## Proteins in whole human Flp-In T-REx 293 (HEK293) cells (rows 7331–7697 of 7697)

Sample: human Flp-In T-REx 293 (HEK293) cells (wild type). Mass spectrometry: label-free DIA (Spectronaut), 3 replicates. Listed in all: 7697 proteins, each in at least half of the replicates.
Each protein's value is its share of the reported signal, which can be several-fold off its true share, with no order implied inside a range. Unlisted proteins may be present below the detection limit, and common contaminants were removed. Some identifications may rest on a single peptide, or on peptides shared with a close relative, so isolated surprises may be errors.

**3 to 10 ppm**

  ABRAXAS1
  AP5M1
  AP5Z1
  ARID3A
  ARL5A
  ASB1
  BBS9
  C6orf120
  CEP152
  CLEC16A
  COMMD5
  DALRD3
  DGCR2
  DNAJC14
  EFR3A
  ELAPOR2
  EML3
  ENOX2
  EVL
  FER
  FMNL3
  GALC
  GBA2
  GEN1
  GGT7
  GPC6
  HPS1
  IL17RA
  JAG2
  KANSL2
  KCTD20
  KIAA1549
  LSM11
  MARCHF6
  NCOA3
  NEXN
  NFKBIL1
  NKAPD1
  NPHP3
  NRBF2
  NUDT8
  NUS1
  PEAK1
  PHF19
  PIK3C2B
  PKD2
  PLEKHM2
  POLK
  PRDM15
  PSEN2
  PTPRJ
  PXDN
  ROR1
  SCAI
  SETD9
  SGMS1
  SLC25A14
  SLC29A3
  SLC52A2
  SLC9A6
  SMPD2
  SPG11
  STEAP1
  TAF4
  TEDC2
  TNKS2
  TPPP3
  TRMT2B
  TRMT44
  UBL7
  UBN1
  WNK3
  ZHX3
  ZNF609

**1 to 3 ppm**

  AADAT
  ABCD1
  ABCD4
  ABHD4
  ACBD7
  ACD
  ACSM3
  ADAM22
  ADAT1
  ADGRA3
  ADGRL3
  AKR1C2/AKR1C1
  ANTXR2
  AREL1
  ARHGAP11A
  ARHGAP28
  ARID4A
  ARL10
  ASAP2
  ASH1L
  ASXL2
  B4GALT3
  B4GALT4
  BAD
  BAZ2B
  BCL11A
  BCL2L11
  BCL2L12
  BMPR2
  BOLA3
  C1orf50
  C2CD3
  C6orf47
  CABLES2
  CACNB3
  CCDC14
  CCDC28A
  CD99L2
  CELSR2
  CENATAC
  CEP63
  CHDH
  CKAP2L
  CMTM4
  CMTM7
  CNK3/IPCEF1/CNKSR3
  COL4A6
  COP1
  CPE
  CSPP1
  CTC1
  CTSH
  DDX60
  DHX32
  DIPK1A
  DOT1L
  DSC2
  DSE
  DTWD1
  DTX3
  EDNRA
  EEF2KMT
  ELF1
  ENTPD4
  EPHB2
  EVI5L
  FAM185A
  FAM193B
  FAM200C
  FAM53C
  FANCL
  FAT1
  FCHSD2
  FLT1
  FURIN
  FZD3
  GABRB3
  GALNT6
  GAS1
  GKAP1
  GNPTAB
  GPC4
  GPR108
  GPRASP2
  GREB1L
  GULP1
  GZF1
  HECW2
  HJURP
  HLA-E
  HMBOX1
  HOXA10
  HSF2
  ICA1
  INO80B
  INPP5E
  INTS6L
  INTU
  ITGB5
  JPT2
  KANK1
  KANK2
  KATNBL1
  KCNQ5
  KDELR2
  KIF16B
  KLHDC10
  KLHL23
  KLHL36
  LAMA1
  LHFPL6
  LIPT1
  LIX1L
  LMF1
  LRFN3
  LRP1
  LRP11
  LRRC8B
  LTBP4
  LY75/CD302
  LYST
  MARCHF7
  MCF2L
  MCOLN1
  MED13L
  MED31
  MEX3D
  MFSD9
  MIEF2
  MINDY2
  MLLT10
  MOB3B
  MPHOSPH9
  MSL2
  MTBP
  MTERF1
  MTNAP1
  MUTYH
  NBR1
  NCOA6
  NES
  NIPA2
  NUDT7
  OGFOD2
  PAG1
  PARVB
  PCBD2
  PCGF3
  PDE8A
  PDP1
  PHF20L1
  PHF21A
  PHLPP2
  PLEKHG3
  PLXNB1
  PPP1R13B
  PPP1R14A
  PPP1R37
  PRMT2
  PRODH
  PTPN3
  PXYLP1
  RAB11A
  RAB30
  RAB40C
  RBCK1
  RCBTB1
  RHOQ
  RIC1
  RIT1
  RNF130
  RNF150
  RNF168
  RNF170
  RPL22L1
  RPS6KA4
  RRAS
  RTEL1
  RTL6
  RWDD3
  S100A8
  SCARF2
  SCLT1
  SDC2
  SDCCAG8
  SECISBP2L
  SENP8
  SEPTIN5
  SERPINF1
  SGMS2
  SGO2
  SGSM3
  SIDT2
  SIKE1
  SLC25A29
  SLC29A2
  SLC35F5
  SLC36A1
  SLC39A6
  SLC44A5
  SLC6A11
  SLC9B2
  SLX4
  SMURF2
  SNTA1
  SNX16
  SOWAHC
  SOX12
  SOX9
  SPATA20
  SPICE1
  SREBF1
  SREBF2
  SS18L1
  ST3GAL2
  ST3GAL4
  STARD10
  STC2
  STOML1
  SYPL2
  TADA2A
  TAF10
  TAFAZZIN
  TANGO2
  TCHP
  TCTN2
  TEAD4
  TESC
  TGOLN2
  TLCD1
  TMCO6
  TMEM184C
  TMEM260
  TMEM53
  TPCN1
  TSC22D3
  TSHZ3
  TSPAN14
  TTC3
  TYRO3
  UBTD1
  UBXN2B
  UGCG
  UNC5C
  USP37
  VANGL2
  VEZF1
  VPS13B
  WASF3
  WDR25
  WNT11
  XKR8
  ZBED1
  ZDBF2
  ZDHHC21
  ZDHHC4
  ZEB1
  ZFP62
  ZFYVE26
  ZMYND19
  ZNF131
  ZNF184
  ZNF195
  ZNF217
  ZNF280B
  ZNF280D
  ZNF292
  ZNF3
  ZNF317
  ZNF462
  ZNF526
  ZNF608
  ZNF709
  ZNFX1

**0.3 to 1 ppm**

  BDP1
  CDC42EP3
  CNRIP1
  CRACR2A
  DNAJC18
  GMCL1
  MAP9
  PALB2
  PPP1R12B
  RAB3IL1
  SDC1
  SGCB
  TBX3
  TMEM67
  ZDHHC5
  ZNF239
  ZNF362
  ZNF620
  ZNF865